Mus musculus Pard3 – Partitioning defective 3 homolog

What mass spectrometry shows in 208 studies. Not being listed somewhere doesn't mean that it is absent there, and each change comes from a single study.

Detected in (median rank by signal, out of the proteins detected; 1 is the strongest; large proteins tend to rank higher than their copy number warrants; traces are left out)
Hepa 1-6 cells	#320 of 7800 (1 study)
J774A.1 cells (Mus musculus with Mycobacterium smegmatis)	#83 of 390 (1 study)
calvaria	#290 of 4600 (1 study)
forearm bone	#600 of 6400 (1 study)
pelvis	#640 of 6100 (1 study)
tenocytes	#730 of 6200 (1 study)
MIN6 cells	#930 of 8300 (1 study)
ML-1 cells	#900 of 7000 (1 study)
femur	#980 of 6200 (1 study)
Neuro-2a cells	#1400 of 7200 (2 studies, 770 to 2000)
glomeruli	#1900 of 9700 (1 study)
E0771 cells	#1500 of 6000 (1 study)
embryo head	#1800 of 7400 (1 study)
pancreatic islets	#1900 of 8500 (2 studies)
late 2-cell embryo	#1600 of 5200 (2 studies, 1300 to 1900)
induced regulatory T cells	#1400 of 3800 (1 study)
striatum	#2100 of 7800 (3 studies, 1600 to 4900)
hepatocytes	#2100 of 7100 (2 studies, 1700 to 2400)
late 1-cell embryo	#1800 of 5200 (2 studies, 1500 to 2100)
cortical GFP-negative cells	#1900 of 4700 (1 study)
astrocytes	#2200 of 6200 (1 study)
neocortex	#2100 of 5100 (1 study)
mini-oocytes	#2300 of 6000 (1 study)
glomerulus	#2400 of 6300 (3 studies, 2200 to 3100)
MII oocytes	#2200 of 5200 (2 studies, 1700 to 2600)
somites	#2600 of 7500 (1 study)
blastocyst	#2100 of 4400 (3 studies, 2000 to 2800)
anterior presomitic mesoderm	#2700 of 7500 (1 study)
podocytes	#2400 of 5500 (2 studies, 2300 to 2500)
B16-F10 cells	#2800 of 7400 (1 study)
NIH-3T3 cells	#2700 of 6800 (3 studies, 2500 to 4500)
lung	#2600 of 6300 (13 studies, middle half 2100 to 3300)
lung adenocarcinoma cells	#2500 of 5500 (1 study)
embryonic stem cells	#2600 of 5900 (12 studies, middle half 2100 to 3700)
paw skin	#2900 of 6900 (2 studies, 2600 to 3200)
full-grown oocytes	#2300 of 4200 (1 study)
hepatoma cells	#3300 of 8600 (1 study)
cortical thymic epithelial cells	#1900 of 2900 (1 study)
heart	#2700 of 5700 (2 studies, 1700 to 3700)
posterior presomitic mesoderm	#3200 of 7400 (1 study)
lung tumor	#2700 of 5500 (1 study)
fibroblasts	#3000 of 6400 (2 studies, 2800 to 3100)
spinal cord neural stem cells	#2700 of 5400 (1 study)
thalamus	#3600 of 8800 (1 study)
fetal liver HSPCs	#2300 of 3800 (1 study)
primary neurons	#3700 of 9200 (1 study)
head	#2900 of 5800 (1 study)
mIMCD-3 cells	#2700 of 5100 (2 studies, 2700 to 2800)
embryo	#2800 of 5400 (2 studies, 2700 to 3000)
liver	#2900 of 5700 (41 studies, middle half 2300 to 3500)
pluripotent stem cells	#3300 of 7000 (1 study)
LLC cells	#2900 of 5500 (1 study)
forebrain	#3500 of 7600 (1 study)
mesangial cells	#2400 of 3500 (1 study)
embryonic fibroblasts	#3300 of 6800 (12 studies, middle half 2900 to 3800)
colon epithelial cells	#3400 of 6800 (3 studies, 2600 to 3500)
LM3 cells	#3100 of 5800 (1 study)
oocytes	#2500 of 3700 (3 studies, 1900 to 3800)
reprogrammed hepatocytes	#2500 of 3800 (1 study)
stomach	#3600 of 7700 (3 studies, 3200 to 4800)
colon epithelium (Mus musculus with Citrobacter rodentium)	#3400 of 6300 (1 study)
lung fibroblasts	#3700 of 7100 (1 study)
kidney	#3600 of 6700 (8 studies, middle half 3300 to 3900)
kidney glomerulus	#4100 of 8800 (1 study)
diaphragm	#3500 of 6100 (1 study)
hippocampus	#3800 of 7500 (2 studies, 2100 to 5600)
brain endothelial cells	#3600 of 6400 (2 studies, 3500 to 3700)
MEF cells	#3200 of 5100 (1 study)
neuroblastoma tumor	#4100 of 8200 (2 studies, 3800 to 4300)
pericytes	#3200 of 5000 (1 study)
kidney tubules	#3500 of 6100 (2 studies, 3300 to 3700)
iKras PDAC cells	#3300 of 5100 (1 study)
large intestine	#3900 of 7300 (1 study)
brain	#4000 of 7400 (9 studies, middle half 3500 to 4700)
sciatic nerve	#3900 of 7000 (3 studies, 3800 to 4200)
retinal progenitor cells	#3200 of 4700 (1 study)
pancreas	#4000 of 7400 (2 studies, 3200 to 4900)
small cell lung cancer cells	#3600 of 5700 (1 study)
ovary	#3900 of 6900 (2 studies, 3700 to 4200)
dorsal root ganglion	#4500 of 8800 (2 studies, 4000 to 5100)
cardiac outflow tract	#3900 of 6200 (1 study)
NSC-34 cells	#4000 of 6300 (1 study)
thoracic aorta	#4500 of 7900 (1 study)
muscle stem cells	#4200 of 6900 (1 study)
C2C12 cells	#4400 of 7200 (1 study)
intestine	#4600 of 7800 (2 studies, 3800 to 5500)
hypothalamus	#4100 of 6000 (1 study)
subcutaneous white adipose tissue	#4100 of 6100 (1 study)
CGR8 cells	#4100 of 6000 (1 study)
CD8+ T cells	#4700 of 7700 (1 study)
testis	#5100 of 8900 (2 studies, 3300 to 7000)
cortical astrocytes	#4500 of 6500 (1 study)
gonadal adipose tissue	#4500 of 6400 (1 study)
spinal cord stem cell cultures	#4900 of 7700 (1 study)
colon	#5500 of 9400 (2 studies, 5100 to 6000)
pancreatic cancer cells	#4800 of 7100 (1 study)
thymus	#5300 of 8000 (1 study)
cortical neurons	#5500 of 8600 (1 study)
cerebral cortex	#5800 of 8600 (1 study)

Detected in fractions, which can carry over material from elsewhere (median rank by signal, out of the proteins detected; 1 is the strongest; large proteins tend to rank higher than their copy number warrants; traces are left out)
embryonic stem cells, chromatin	#700 of 7900 (1 study)
embryonic stem cells, mitotic chromosomes	#920 of 3100 (1 study)
spinal cord, insoluble fraction	#1000 of 3800 (1 study)
pluripotent stem cells, chromatin	#1400 of 5600 (1 study)

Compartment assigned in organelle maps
actin-binding proteins	cortical neurons

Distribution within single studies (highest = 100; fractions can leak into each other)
late 2-cell embryo 100, late 1-cell embryo 95, 4-cell embryo 82, MII oocytes 77, down to morula 39
liver 100, kidney 81, brain 55
lung 100, liver 96, small intestine 88, skeletal muscle 80, down to spleen 41
fractions of 4T1 cells: small extracellular vesicles 100, blebbisomes 90, motile vesicles 61, large extracellular vesicles 40, down to 2800 g pellet 28

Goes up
Acly shRNA knockdown vs control, in mouse C3H10T1/2 cells: 1.6x (n=3)
72 h of epiblast-like cell induction vs untreated, in mouse embryonic stem cells (E14TG2a) differentiated towards epiblast-like cells: 1.5x (n=4)
72 h vs 0 h, in mouse embryonic stem cell-derived gastruloids: 1.7x (n=3)
96 h vs 0 h, in mouse embryonic stem cell-derived gastruloids: 1.6x (n=3)
120 h vs 0 h, in mouse embryonic stem cell-derived gastruloids: 1.7x (n=3)
poly(I:C) (10 µg/ml, 24 h) vs untrained, in macrophages differentiated in culture from mouse Hoxb8 progenitors with M-CSF: 3.4x (n=4)
postnatal day 5 vs day 2, in oocytes isolated from mouse ovaries: 1.9x (n=6)

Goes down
sorafenib vs DMSO, in C2C12 mouse myotubes: 2.6x (n=3)
cycloheximide (12 h) vs untreated (12 h), in cultured early preimplantation embryos of mice: 2.3x (n=2)
Clpp knockout vs control, both with non-targeting siRNA, in immortalized mouse embryonic fibroblasts: quantified only in control (n=3)
Lonp1 siRNA knockdown (48 h) vs non-targeting siRNA, in immortalized mouse embryonic fibroblasts: quantified only in control (n=3)
Clpp knockout plus Lonp1 knockdown vs control, in immortalized mouse embryonic fibroblasts: quantified only in control (n=3)
serum/LIF steady state vs 2iL ground state, in mouse E14Tg2a embryonic stem cells: 1.6x (n=3)
hepatocyte-specific Atg7 knockout vs control, in cytoplasmic fraction of livers from 3-month-old C57BL/6 mice: 1.7x
E15.5 vs E14, in neocortex lysate of CD-1 mice: 3.4x (n=3)
postnatal day 21 vs day 15, in oocytes isolated from mouse ovaries: 1.8x (n=6)
beta-cell Vps41 knockout vs floxed control, in pancreatic islets of female mice: 2.6x (n=3)
Pkp2 conditional knockout vs control, in right ventricle of mice: 1.4x (n=5)

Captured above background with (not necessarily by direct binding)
anti-RBM5 rabbit antibody pull-down vs no-antibody control, wild type, in brain tissue of wild-type and R6/2 Huntington's disease model mice, co-immunoprecipitation: quantified only in WT RBM5 rabbit Ab (n=4)
FLNc d18-21 pull-down vs FLNc d1-3 pull-down, in pull-downs with recombinant human FLNc domains from lysates of differentiated mouse C2 myotubes: 150x (n=5)
FLAG-Par3A pull-down vs FLAG alone, in anti-FLAG pull-downs from mouse IMCD cells transfected with FLAG-tagged constructs: quantified only in Par3A bait (n=4)
cilia-targeted BioID2 vs BioID2 alone, both wild type, in streptavidin pull-downs from biotin-labelled mouse IMCD3 cells: 2.8x (n=6, technical repeats)
GR ChIP vs IgG ChIP, high-fat diet, in anti-GR chromatin pull-downs from liver of mice on a high-fat diet vs anti-IgG chromatin pull-downs from liver of mice on a high-fat diet: quantified only in HF GR (n=3)
TRF2 ChIP vs IgG ChIP, in ChIP pull-downs of crosslinked chromatin from mouse liver: 3.1x (n=4)
CLOCK pull-down vs IgG control, ZT7, in chromatin immunoprecipitates from formaldehyde-crosslinked liver of C57BL/6N mice: 11x (n=4)
BMAL1 pull-down vs IgG control, ZT4, in chromatin immunoprecipitates from formaldehyde-crosslinked lung of C57BL/6N mice: quantified only in BMAL1 ZT4 (n=3)
BMAL1 pull-down vs IgG control, ZT7, in chromatin immunoprecipitates from formaldehyde-crosslinked lung of C57BL/6N mice: quantified only in BMAL1 ZT7 (n=3)
3XFLAG-YAP pull-down vs 3XFLAG-Ruby pull-down, in anti-FLAG pull-downs from conditionally immortalized mouse podocytes (hsMPs) expressing 3XFLAG-tagged protein: quantified only in YAP bait (n=5)
Hic-5-BirA* pull-down vs BirA* empty vector pull-down, in streptavidin pull-downs of nuclear fractions from mouse squamous cell carcinoma cells expressing FAK: quantified only in Hic-5-BirA* (n=3)

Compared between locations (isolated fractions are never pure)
kidney vs brain, in Mus musculus: 1.5x higher (n=2)
kidney vs liver, ZT4, in Mus musculus nuclear extract: 1.9x lower (n=3)
kidney vs liver, ZT7, in Mus musculus nuclear extract: 1.6x lower (n=3)
liver vs brain, in Mus musculus: 1.8x higher (n=2)
mesangial cells vs endothelial cells, in Mus musculus: quantified only in mesangial (n=5)
nucleus vs whole cell input, in mouse neural stem cells: 1.8x higher (n=4)
nucleus vs cytosol, in mouse neural stem cells: 1.8x higher (n=4)
podocytes vs endothelial cells, in Mus musculus: quantified only in podocyte (n=5)

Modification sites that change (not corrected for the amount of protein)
S1042 phosphorylation (Q99NH2): HBSS starvation (1 h) vs fed DMEM, in ULK1-re-expressing cells, in ULK1/ULK2 double knockout mouse embryonic fibroblasts: 1.7x lower (n=5)
S1172 phosphorylation (Q99NH2): HBSS starvation (1 h) vs fed DMEM, in ULK1-re-expressing cells, in ULK1/ULK2 double knockout mouse embryonic fibroblasts: 1.6x lower (n=5)
S1172 phosphorylation (Q99NH2): Dp1Tyb (three Dyrk1a copies) vs Dp1Tyb with Dyrk1a reduced to two copies, in embryonic hearts of E13.5 mice: 1.3x lower (n=5)
S1172 phosphorylation (Q99NH2): Fgfr2 lacking exon 18 overexpression vs GFP, in mouse NMuMG mammary epithelial cells stably expressing the indicated construct: 2x higher (n=4)
S1172 phosphorylation (Q99NH2): Fgfr2 lacking exon 18 fused to Bicc1 vs full-length Fgfr2 fused to Bicc1, in mouse NMuMG mammary epithelial cells stably expressing the indicated construct: 1.6x higher (n=3)
S1312 phosphorylation (Q99NH2): day 3 vs day 1 after plating, Erk1 R84H, in mouse NIH3T3 cell clones stably expressing human Erk1: 4.1x lower (n=3)
S154 phosphorylation (Q99NH2): human ULK1 re-expression vs vector control, both starved in HBSS, in ULK1/ULK2 double knockout mouse embryonic fibroblasts: 14x higher (n=5)
S221 phosphorylation (Q99NH2): 72 h of epiblast-like cell induction vs untreated, in mouse embryonic stem cells (E14TG2a) differentiated towards epiblast-like cells: 3.7x higher (n=4)
S383 phosphorylation (Q99NH2): hepatocyte Lkb1 knockout vs wild type, fasted, in liver of adult male fasted mice with inducible hepatocyte-specific Lkb1 deletion or Cre-negative Lkb1 flox littermate controls: quantified only in WT fasted (n=4)
S393 phosphorylation (Q99NH2): wild-type ULK1 vs kinase-dead ULK1, in mouse embryonic fibroblast lysate immobilized on beads, on-bead in vitro kinase assay: 7x lower (n=3)
S692 phosphorylation (Q99NH2): 30 min of epiblast-like cell induction vs untreated, in mouse embryonic stem cells (E14TG2a) differentiated towards epiblast-like cells: 5.7x higher (n=4)
S692 phosphorylation (Q99NH2): 1 h of epiblast-like cell induction vs untreated, in mouse embryonic stem cells (E14TG2a) differentiated towards epiblast-like cells: 5.4x higher (n=4)
S692 phosphorylation (Q99NH2): 24 h of epiblast-like cell induction vs untreated, in mouse embryonic stem cells (E14TG2a) differentiated towards epiblast-like cells: 3.1x higher (n=4)
S695 phosphorylation (Q99NH2): BCNU and auranofin (2 h) vs untreated, both stimulated with insulin, in 3T3-L1 adipocytes differentiated in culture from fibroblasts: 1.9x higher (n=4)
S695 phosphorylation (Q99NH2): insulin (100 nM, 10 min) vs no insulin, in control cells, in mouse 3T3-L1 adipocytes differentiated in culture: 2.6x higher (n=6)
S695 phosphorylation (Q99NH2): insulin (100 nM, 10 min) vs no insulin, in MPQ-treated cells, in mouse 3T3-L1 adipocytes differentiated in culture: 1.9x higher (n=4)
S695 phosphorylation (Q99NH2): antimycin A vs untreated, both insulin-stimulated, in mouse 3T3-L1 adipocytes differentiated in culture: 1.7x lower (n=4)
S695 phosphorylation (Q99NH2): 4OHT induction of cRAF-ErT2 (2 h) vs non-induced, both with DMSO, in Erk1-knockout, Erk2-null mouse embryonic stem cells expressing analogue-sensitive Erk2 Q103A and inducible cRAF-ErT2: 1.3x higher (n=3)
S695 phosphorylation (Q99NH2): p38a deletion (4-hydroxytamoxifen) vs ethanol vehicle, in mouse mammary tumour cells with a conditional p38a (Mapk14) allele, SILAC-labelled cultures, phosphopeptide-enriched: 1.7x higher (n=7)
S824 phosphorylation (Q99NH2): HBSS starvation (1 h) vs fed DMEM, in ULK1-re-expressing cells, in ULK1/ULK2 double knockout mouse embryonic fibroblasts: 1.7x lower (n=5)
S834 phosphorylation (Q99NH2): HBSS starvation (1 h) vs fed DMEM, in ULK1-re-expressing cells, in ULK1/ULK2 double knockout mouse embryonic fibroblasts: 1.8x lower (n=5)
S849 phosphorylation (Q99NH2): HBSS starvation (1 h) vs fed DMEM, in ULK1-re-expressing cells, in ULK1/ULK2 double knockout mouse embryonic fibroblasts: 1.7x higher (n=5)
S869 phosphorylation (Q99NH2): TrkC D240A;D242A knock-in vs wild type, in cortex of 4-6 week-old mice: 1.5x lower (n=4)
T579 phosphorylation (Q99NH2): pilocarpine-induced status epilepticus vs mock treatment, both 4 h after, diazepam given to both, in hippocampus of adult male C57BL/6N mice: 1.4x higher (n=4)
Y1076 phosphorylation (Q99NH2): full-length Fgfr2 overexpression vs GFP, in mouse NMuMG mammary epithelial cells stably expressing the indicated construct: 1.7x higher (n=4)
Y1076 phosphorylation (Q99NH2): Fgfr2 lacking exon 18 overexpression vs GFP, in mouse NMuMG mammary epithelial cells stably expressing the indicated construct: 2.8x higher (n=4)
Y1076 phosphorylation (Q99NH2): Fgfr2 lacking exon 18 vs full-length Fgfr2, in mouse NMuMG mammary epithelial cells stably expressing the indicated construct: 1.6x higher (n=4)
Y489 phosphotyrosine (Q99NH2): Fgfr2 lacking exon 18 vs full-length Fgfr2, in mouse NMuMG mammary epithelial cells stably expressing the indicated construct: 1.7x lower (n=3)
Y719 phosphotyrosine (Q99NH2): Fgfr2 lacking exon 18 vs full-length Fgfr2, in mouse NMuMG mammary epithelial cells stably expressing the indicated construct: 2.3x lower (n=3)